== Polar metabolites in portal vein plasma of high-fat-fed male 129S1 mice ==

Portal vein plasma was collected from male 129S1 mice after 12 weeks on a 60%-fat diet and a 2-hour fast, and profiled by HILIC LC-MS in negative mode. The portal vein drains the intestine into the liver, so its plasma carries absorbed nutrients and microbial products before hepatic processing. 129S1 mice are relatively resistant to diet-induced metabolic disease.

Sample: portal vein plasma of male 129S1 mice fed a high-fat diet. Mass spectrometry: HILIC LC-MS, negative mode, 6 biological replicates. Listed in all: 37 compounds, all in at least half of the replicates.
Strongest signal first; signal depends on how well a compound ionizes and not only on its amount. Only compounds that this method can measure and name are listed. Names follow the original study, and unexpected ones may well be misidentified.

  Lactic acid
  Hydroxybutyric acid or Hydroxyisobutyric acid
  3-Methyl-2-oxovaleric acid or 4-Methyl-2-oxovaleric acid
  Uracil
  2-Oxoisovaleric acid
  Taurodeoxycholic acid or Taurochenodeoxycholic acid
  Erythronic acid or Threonic acid
  2-Oxoglutaric acid
  2-Hydroxyglutaric acid
  Citric acid or Isocitric acid
  Adipic acid or Methylglutaric acid
  Hexose
  Cytidine
  Sucrose or Lactose or Trehalose
  Pseudouridine
  Aspartic acid
  Uridine
  Glyceric acid
  Inositol
  Quinolinic acid
  Sorbitol
  Fumaric acid or Maleic acid
  Homovanillic acid
  Succinic acid
  Pantothenic acid
  Adenine
  Adonitol or Arabitol
  N-Acetylglutamic acid
  2-Hydroxy-3-methylvaleric acid or Hydroxyisocaproic acid
  Thymine
  4-Hydroxybenzaldehyde
  Glutamic acid
  2-Aminobutyric acid
  Sebacic acid
  Indolelactic acid
  Suberic acid
  Malonic acid

Lactate dominates, followed by hydroxybutyrate, branched-chain keto acids and uracil. Taurine-conjugated deoxycholate or chenodeoxycholate ranks among the top signals, as expected for bile acids returning to the liver via the portal vein. Ranks reflect ionization efficiency as well as concentration.